# Prosbeta2 – Proteasome subunit beta in Drosophila melanogaster

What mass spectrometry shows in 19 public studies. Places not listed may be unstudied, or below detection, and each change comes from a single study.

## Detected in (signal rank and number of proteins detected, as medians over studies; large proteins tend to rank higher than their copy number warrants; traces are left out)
- testis  no. 270 of 5700 (1 study)
- prepupa  no. 400 of 6900 (1 study)
- embryo  no. 210 of 1600 (1 study)
- S2 cells (Drosophila melanogaster with Cricket paralysis virus)  no. 200 of 1400 (1 study)
- S2 cells  no. 230 of 1400 (1 study)
- larva  no. 460 of 5100 (2 studies, 310 to 600)
- whole body  no. 460 of 3100 (3 studies, 280 to 520)
- head  no. 800 of 5300 (3 studies, 660 to 1100)
- midgut  no. 640 of 1900 (2 studies, 630 to 660)
- S2R+ cells  no. 980 of 4200 (1 study)
- male accessory gland  no. 650 of 1500 (1 study)
- flight muscle  no. 940 of 2200 (1 study)
- female reproductive tract  no. 1100 of 1700 (1 study)

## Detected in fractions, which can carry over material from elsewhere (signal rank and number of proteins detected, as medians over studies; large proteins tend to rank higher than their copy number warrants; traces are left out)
- L2-4 cells, cytoplasm  no. 300 of 3300 (1 study)
- L2-4 cells, membranes  no. 470 of 3900 (1 study)
- L2-4 cells, soluble nuclear extract  no. 610 of 3800 (1 study)
- brain, mitochondria  no. 460 of 2000 (1 study)
- L2-4 cells, chromatin  no. 650 of 3400 (1 study)

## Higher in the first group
- indirect flight muscles of adult Drosophila melanogaster; salm knockdown vs wild type: 1.8-fold (n=2)

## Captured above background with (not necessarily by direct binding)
- NeutrAvidin pull-downs of biotinylated proteins from fat body of Drosophila melanogaster larvae 6 h after wing imaginal disc ablation; Golgi Mgat2-TurboID vs cytosolic V5-TurboID labeling: 2.5-fold (n=3)
- NeutrAvidin pull-downs of biotinylated proteins from fat body of Drosophila melanogaster larvae 6 h after wing imaginal disc ablation; ER BirA*G3-ER vs cytosolic V5-TurboID labeling: 2.5-fold (n=3)
- NeutrAvidin pull-downs of biotinylated proteins from fat body of Drosophila melanogaster larvae 0 h after wing imaginal disc ablation; Golgi Mgat2-TurboID vs cytosolic V5-TurboID labeling: 4.4-fold (n=3)
- NeutrAvidin pull-downs of biotinylated proteins from fat body of Drosophila melanogaster larvae 0 h after wing imaginal disc ablation; ER BirA*G3-ER vs cytosolic V5-TurboID labeling: 8.4-fold (n=3)
- NeutrAvidin pull-downs of biotinylated proteins from fat body of non-ablated Drosophila melanogaster larvae, sampled at the 0 h time point; cytosolic V5-TurboID vs lacZ without TurboID: quantified only in cytosolic V5-TurboID (n=3)

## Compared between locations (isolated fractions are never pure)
- Drosophila melanogaster; jump muscle vs flight muscle: 1.5-fold higher (n=2)